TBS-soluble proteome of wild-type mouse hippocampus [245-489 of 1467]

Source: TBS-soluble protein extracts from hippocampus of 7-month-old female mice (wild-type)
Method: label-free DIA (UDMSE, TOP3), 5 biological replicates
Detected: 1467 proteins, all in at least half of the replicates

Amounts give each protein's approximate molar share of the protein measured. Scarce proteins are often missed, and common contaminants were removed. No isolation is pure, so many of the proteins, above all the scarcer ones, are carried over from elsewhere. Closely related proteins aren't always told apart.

245. Scrn1 Secernin-1	780 ppm
246. Arpc3 Actin-related protein 2/3 complex subunit 3	780 ppm
247. Rac1 Ras-related C3 botulinum toxin substrate 1	780 ppm
248. Ddah1 N(G),N(G)-dimethylarginine dimethylaminohydrolase 1	770 ppm
249. Sod2 Superoxide dismutase [Mn], mitochondrial	770 ppm
250. Ctsd Cathepsin D	770 ppm
251. Nrgn Neurogranin	770 ppm
252. Dld Dihydrolipoyl dehydrogenase, mitochondrial	770 ppm
253. Npm1 Nucleophosmin	770 ppm
254. Sumo2 Small ubiquitin-related modifier 2	770 ppm
255. Psma5 Proteasome subunit alpha type-5	760 ppm
256. Dlat Dihydrolipoyllysine-residue acetyltransferase component of pyruvate dehydrogenase complex, mitochondrial	760 ppm
257. Pdha1 Pyruvate dehydrogenase E1 component subunit alpha, somatic form, mitochondrial	760 ppm
258. Psma6 Proteasome subunit alpha type-6	760 ppm
259. Nefl Neurofilament light polypeptide	750 ppm
260. Asrgl1 Isoaspartyl peptidase/L-asparaginase	750 ppm
261. H1-4 Histone H1.4	740 ppm
262. Rpl27a Large ribosomal subunit protein uL15	740 ppm
263. Nudt3 Diphosphoinositol polyphosphate phosphohydrolase 1	740 ppm
264. Atp6v1g2 V-type proton ATPase subunit G 2	740 ppm
265. Atp6v1h V-type proton ATPase subunit H	740 ppm
266. Septin5 Septin-5	730 ppm
267. Dnm1l Dynamin-1-like protein	730 ppm
268. Hprt1 Hypoxanthine-guanine phosphoribosyltransferase	720 ppm
269. Hspa4l Heat shock 70 kDa protein 4L	720 ppm
270. Fau Ubiquitin-like FUBI-ribosomal protein eS30 fusion protein	710 ppm
271. Rps8 Small ribosomal subunit protein eS8	710 ppm
272. Dpysl4 Dihydropyrimidinase-related protein 4	710 ppm
273. Camkv CaM kinase-like vesicle-associated protein	700 ppm
274. Rpl14 Large ribosomal subunit protein eL14	700 ppm
275. Idh3g Isocitrate dehydrogenase [NAD] subunit gamma 1, mitochondrial	690 ppm
276. Psat1 Phosphoserine aminotransferase	690 ppm
277. Ncl Nucleolin	690 ppm
278. Sptbn1 Spectrin beta chain, non-erythrocytic 1	690 ppm
279. Ppid Peptidyl-prolyl cis-trans isomerase D	680 ppm
280. Efhd2 EF-hand domain-containing protein D2	680 ppm
281. Cadps Calcium-dependent secretion activator 1	680 ppm
282. Rack1 Small ribosomal subunit protein RACK1	680 ppm
283. Sucla2 Succinate--CoA ligase [ADP-forming] subunit beta, mitochondrial	680 ppm
284. Ptpa Serine/threonine-protein phosphatase 2A activator	680 ppm
285. Adh5 Alcohol dehydrogenase class-3	680 ppm
286. Psap Prosaposin	680 ppm
287. Gfap Glial fibrillary acidic protein	680 ppm
288. Cct8 T-complex protein 1 subunit theta	670 ppm
289. Rida 2-iminobutanoate/2-iminopropanoate deaminase	670 ppm
290. Tuba8 Tubulin alpha-8 chain	670 ppm
291. Rps12 Small ribosomal subunit protein eS12	670 ppm
292. Ppa1 Inorganic pyrophosphatase	670 ppm
293. Dpysl5 Dihydropyrimidinase-related protein 5	660 ppm
294. Ap2b1 AP-2 complex subunit beta	660 ppm
295. Gatd3 Glutamine amidotransferase-like class 1 domain-containing protein 3, mitochondrial	660 ppm
296. Ppp3cb Serine/threonine-protein phosphatase 2B catalytic subunit beta isoform	660 ppm
297. Hnrnpa3 Heterogeneous nuclear ribonucleoprotein A3	650 ppm
298. Ina Alpha-internexin	650 ppm
299. Tcp1 T-complex protein 1 subunit alpha	650 ppm
300. Rpl7 Large ribosomal subunit protein uL30	650 ppm
301. Rps25 Small ribosomal subunit protein eS25	650 ppm
302. Rpl13 Large ribosomal subunit protein eL13	640 ppm
303. Fus RNA-binding protein FUS	640 ppm
304. Lxn Latexin	640 ppm
305. Sugt1 Protein SGT1 homolog	630 ppm
306. Atp6v0a1 V-type proton ATPase 116 kDa subunit a 1	630 ppm
307. Tf Serotransferrin	630 ppm
308. Ttr Transthyretin	630 ppm
309. Dynll1 Dynein light chain 1, cytoplasmic	620 ppm
310. Rps6 Small ribosomal subunit protein eS6	620 ppm
311. Rpl23 Large ribosomal subunit protein uL14	620 ppm
312. Ranbp1 Ran-specific GTPase-activating protein	620 ppm
313. Naa10 N-alpha-acetyltransferase 10	620 ppm
314. Pdxp Chronophin	620 ppm
315. Rpl18 Large ribosomal subunit protein eL18	620 ppm
316. Rpl27 Large ribosomal subunit protein eL27	620 ppm
317. Oxct1 Succinyl-CoA:3-ketoacid coenzyme A transferase 1, mitochondrial	620 ppm
318. Crocc Rootletin	620 ppm, detected in 4 of 5
319. Fh Fumarate hydratase, mitochondrial	610 ppm
320. Suclg1 Succinate--CoA ligase [ADP/GDP-forming] subunit alpha, mitochondrial	610 ppm
321. Cops2 COP9 signalosome complex subunit 2	610 ppm
322. Atp5f1b ATP synthase F(1) complex catalytic subunit beta, mitochondrial	610 ppm
323. Abat 4-aminobutyrate aminotransferase, mitochondrial	610 ppm
324. Rtn3 Reticulon-3	610 ppm
325. Acat1 Acetyl-CoA acetyltransferase, mitochondrial	610 ppm
326. Nefm Neurofilament medium polypeptide	610 ppm
327. Cct4 T-complex protein 1 subunit delta	610 ppm
328. Cct7 T-complex protein 1 subunit eta	600 ppm
329. Rpl7a Large ribosomal subunit protein eL8	600 ppm
330. Ahcy Adenosylhomocysteinase	600 ppm
331. Oxr1 Oxidation resistance protein 1	600 ppm
332. Rpl23a Large ribosomal subunit protein uL23	590 ppm
333. Hdhd2 Haloacid dehalogenase-like hydrolase domain-containing protein 2	590 ppm
334. Lasp1 LIM and SH3 domain protein 1	590 ppm
335. Synj1 Synaptojanin-1	590 ppm
336. Cttn Src substrate cortactin	590 ppm
337. Esd S-formylglutathione hydrolase	590 ppm
338. Acp1 Low molecular weight phosphotyrosine protein phosphatase	580 ppm
339. Rps18 Small ribosomal subunit protein uS13	580 ppm
340. Rpl17 Large ribosomal subunit protein uL22	580 ppm
341. Arf5 ADP-ribosylation factor 5	580 ppm
342. Ppp1cb Serine/threonine-protein phosphatase PP1-beta catalytic subunit	580 ppm
343. Rps11 Small ribosomal subunit protein uS17	580 ppm
344. Rps3a Small ribosomal subunit protein eS1	570 ppm
345. Add2 Beta-adducin	570 ppm
346. Tpm1 Tropomyosin alpha-1 chain	570 ppm
347. Basp1 Brain acid soluble protein 1	570 ppm
348. Ptma Prothymosin alpha	570 ppm
349. Rps2 Small ribosomal subunit protein uS5	570 ppm
350. Pgm2l1 Glucose 1,6-bisphosphate synthase	570 ppm
351. Atp6v0d1 V-type proton ATPase subunit d 1	560 ppm
352. Ube2l3 Ubiquitin-conjugating enzyme E2 L3	560 ppm
353. Psmb1 Proteasome subunit beta type-1	560 ppm
354. Ap2s1 AP-2 complex subunit sigma	560 ppm
355. Coro1b Coronin-1B	560 ppm
356. Eif4a1 Eukaryotic initiation factor 4A-I	560 ppm
357. Skp1 S-phase kinase-associated protein 1	560 ppm
358. Pcbp2 Poly(rC)-binding protein 2	550 ppm
359. Rps20 Small ribosomal subunit protein uS10	550 ppm
360. Ube2d3 Ubiquitin-conjugating enzyme E2 D3	550 ppm
361. Plcb1 1-phosphatidylinositol 4,5-bisphosphate phosphodiesterase beta-1	550 ppm
362. Pgm1 Phosphoglucomutase-1	540 ppm
363. Ola1 Obg-like ATPase 1	540 ppm
364. Arpc5l Actin-related protein 2/3 complex subunit 5-like protein	540 ppm
365. Sfpq Splicing factor, proline- and glutamine-rich	540 ppm
366. Syngr3 Synaptogyrin-3	540 ppm
367. Rpl19 Large ribosomal subunit protein eL19	540 ppm
368. Aldh5a1 Succinate-semialdehyde dehydrogenase, mitochondrial	540 ppm
369. Ppm1e Protein phosphatase 1E	540 ppm
370. Epb41l1 Band 4.1-like protein 1	540 ppm
371. Anxa6 Annexin A6	540 ppm
372. Trap1 Heat shock protein 75 kDa, mitochondrial	530 ppm
373. Nap1l1 Nucleosome assembly protein 1-like 1	530 ppm
374. Ddx39b Spliceosome RNA helicase Ddx39b	530 ppm
375. Cltb Clathrin light chain B	530 ppm
376. Psmb6 Proteasome subunit beta type-6	520 ppm
377. Sars1 Serine--tRNA ligase, cytoplasmic	520 ppm
378. Rpl3 Large ribosomal subunit protein uL3	520 ppm
379. Rpl22 Large ribosomal subunit protein eL22	520 ppm
380. Atp6v0c V-type proton ATPase 16 kDa proteolipid subunit c	520 ppm
381. Ncan Neurocan core protein	520 ppm
382. Stmn1 Stathmin	520 ppm
383. Spr Sepiapterin reductase	520 ppm
384. Wasf1 Actin-binding protein WASF1	520 ppm
385. Map4 Microtubule-associated protein 4	510 ppm
386. Cfl2 Cofilin-2	510 ppm
387. Rpl6 Large ribosomal subunit protein eL6	510 ppm
388. Srsf2 Serine/arginine-rich splicing factor 2	510 ppm
389. Rpl24 Large ribosomal subunit protein eL24	510 ppm
390. Septin11 Septin-11	510 ppm
391. Rpl30 Large ribosomal subunit protein eL30	510 ppm
392. Rpl5 Large ribosomal subunit protein uL18	510 ppm
393. Rps19 Small ribosomal subunit protein eS19	510 ppm
394. Rplp0 Large ribosomal subunit protein uL10	500 ppm
395. Mapre3 Microtubule-associated protein RP/EB family member 3	500 ppm
396. Map1lc3b Microtubule-associated protein 1 light chain 3 beta	500 ppm
397. Ptk2b Protein-tyrosine kinase 2-beta	500 ppm
398. Ube2v2 Ubiquitin-conjugating enzyme E2 variant 2	500 ppm
399. Psmb2 Proteasome subunit beta type-2	500 ppm
400. Rpl36 Large ribosomal subunit protein eL36	500 ppm
401. Nono Non-POU domain-containing octamer-binding protein	500 ppm
402. Glod4 Glyoxalase domain-containing protein 4	490 ppm
403. Idh1 Isocitrate dehydrogenase [NADP] cytoplasmic	490 ppm
404. Cplx1 Complexin-1	490 ppm
405. Acyp1 Acylphosphatase-1	490 ppm
406. Eif4h Eukaryotic translation initiation factor 4H	490 ppm
407. Psma4 Proteasome subunit alpha type-4	490 ppm
408. Dynlrb1 Dynein light chain roadblock-type 1	490 ppm
409. Atp6v1f V-type proton ATPase subunit F	490 ppm
410. Cndp2 Cytosolic non-specific dipeptidase	490 ppm
411. Psma1 Proteasome subunit alpha type-1	490 ppm
412. Pabpc1 Polyadenylate-binding protein 1	490 ppm
413. Rpl15 Large ribosomal subunit protein eL15	490 ppm
414. Gpd1 Glycerol-3-phosphate dehydrogenase [NAD(+)], cytoplasmic	490 ppm
415. Epb41l3 Band 4.1-like protein 3	480 ppm
416. Adk Adenosine kinase	480 ppm
417. Sh3glb2 Endophilin-B2	480 ppm
418. Phyhipl Phytanoyl-CoA hydroxylase-interacting protein-like	480 ppm
419. Cst3 Cystatin-C	480 ppm
420. Lgalsl Galectin-related protein	470 ppm
421. Lancl1 Glutathione S-transferase LANCL1	470 ppm
422. Crip2 Cysteine-rich protein 2	470 ppm
423. Arpc5 Actin-related protein 2/3 complex subunit 5	470 ppm
424. Hnrnpd Heterogeneous nuclear ribonucleoprotein D0	470 ppm
425. Ap2m1 AP-2 complex subunit mu	470 ppm
426. Ppp2r2a Serine/threonine-protein phosphatase 2A 55 kDa regulatory subunit B alpha isoform	470 ppm
427. Rpl35 Large ribosomal subunit protein uL29	470 ppm
428. Myl6 Myosin light polypeptide 6	470 ppm
429. Ddt D-dopachrome decarboxylase	470 ppm
430. Rps13 Small ribosomal subunit protein uS15	460 ppm
431. Tom1 Target of Myb1 membrane trafficking protein	460 ppm, detected in 4 of 5
432. Rps7 Small ribosomal subunit protein eS7	460 ppm
433. Psmb4 Proteasome subunit beta type-4	460 ppm
434. Cdc37 Hsp90 co-chaperone Cdc37	460 ppm
435. Vps35 Vacuolar protein sorting-associated protein 35	460 ppm
436. Aak1 AP2-associated protein kinase 1	460 ppm
437. Atp6v1d V-type proton ATPase subunit D	460 ppm
438. Septin6 Septin-6	460 ppm
439. Rps16 Small ribosomal subunit protein uS9	450 ppm
440. Bpnt1 3'(2'),5'-bisphosphate nucleotidase 1	450 ppm
441. Hnrnpa1 Heterogeneous nuclear ribonucleoprotein A1	450 ppm
442. Eno3 Beta-enolase	450 ppm
443. Psma7 Proteasome subunit alpha type-7	450 ppm
444. Rps14 Small ribosomal subunit protein uS11	440 ppm
445. Purb Transcriptional regulator protein Pur-beta	440 ppm
446. Ube2m NEDD8-conjugating enzyme Ubc12	440 ppm
447. Psmb3 Proteasome subunit beta type-3	440 ppm
448. Dusp3 Dual specificity protein phosphatase 3	430 ppm
449. Hnrnph2 Heterogeneous nuclear ribonucleoprotein H2	430 ppm
450. Gls Glutaminase kidney isoform, mitochondrial	430 ppm
451. Prdx3 Thioredoxin-dependent peroxide reductase, mitochondrial	430 ppm
452. Sub1 Activated RNA polymerase II transcriptional coactivator p15	430 ppm
453. Dlst Dihydrolipoyllysine-residue succinyltransferase component of 2-oxoglutarate dehydrogenase complex, mitochondrial	430 ppm
454. Prps1 Ribose-phosphate pyrophosphokinase 1	430 ppm
455. Myl12b Myosin regulatory light chain 12B	430 ppm
456. Rpl12 Large ribosomal subunit protein uL11	430 ppm
457. Mapre2 Microtubule-associated protein RP/EB family member 2	430 ppm
458. Psd3 PH and SEC7 domain-containing protein 3	420 ppm
459. Hspa9 Stress-70 protein, mitochondrial	420 ppm
460. Epn1 Epsin-1	420 ppm
461. Septin3 Neuronal-specific septin-3	420 ppm
462. Serpina1d Alpha-1-antitrypsin 1-4	420 ppm
463. Srr Serine racemase	420 ppm
464. Nebl LIM zinc-binding domain-containing Nebulette	420 ppm
465. Sv2b Synaptic vesicle glycoprotein 2B	420 ppm
466. Eef1d Elongation factor 1-delta	420 ppm
467. Aldh6a1 Methylmalonate-semialdehyde/malonate-semialdehyde dehydrogenase [acylating], mitochondrial	420 ppm
468. Ubqln2 Ubiquilin-2	410 ppm
469. Wars1 Tryptophan--tRNA ligase, cytoplasmic	410 ppm
470. Ap2a2 AP-2 complex subunit alpha-2	410 ppm
471. Ehd3 EH domain-containing protein 3	410 ppm
472. Snrpd3 Small nuclear ribonucleoprotein Sm D3	410 ppm
473. Rpl11 Large ribosomal subunit protein uL5	410 ppm
474. Pafah1b1 Platelet-activating factor acetylhydrolase IB subunit beta	410 ppm
475. Tufm Elongation factor Tu, mitochondrial	410 ppm
476. Rpl31 Large ribosomal subunit protein eL31	410 ppm
477. Rpl8 Large ribosomal subunit protein uL2	410 ppm
478. Nutf2 Nuclear transport factor 2	410 ppm
479. Necap1 Adaptin ear-binding coat-associated protein 1	400 ppm
480. Dbnl Drebrin-like protein	400 ppm
481. Pip4k2b Phosphatidylinositol 5-phosphate 4-kinase type-2 beta	400 ppm
482. Rufy1 RUN and FYVE domain-containing protein 1	400 ppm, detected in 4 of 5
483. Rps4x Small ribosomal subunit protein eS4	400 ppm
484. Srsf3 Serine/arginine-rich splicing factor 3	400 ppm
485. Pgp Glycerol-3-phosphate phosphatase	400 ppm
486. Prkce Protein kinase C epsilon type	400 ppm
487. Dars1 Aspartate--tRNA ligase, cytoplasmic	400 ppm
488. Hnrnpab Heterogeneous nuclear ribonucleoprotein A/B	400 ppm
489. Camk2b Calcium/calmodulin-dependent protein kinase type II subunit beta	400 ppm